# Os01g0314100 (Dihydrolipoamide acetyltransferase component of pyruvate dehydrogenase complex), Oryza sativa

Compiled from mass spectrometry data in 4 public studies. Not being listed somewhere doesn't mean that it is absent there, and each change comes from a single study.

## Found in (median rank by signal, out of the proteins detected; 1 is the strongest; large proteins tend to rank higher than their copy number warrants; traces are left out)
- seedling	no. 1000 of 4200 (1 study)
- leaf	no. 2000 of 7500 (3 studies, 1300 to 2100)
- seed	no. 1800 of 6000 (1 study)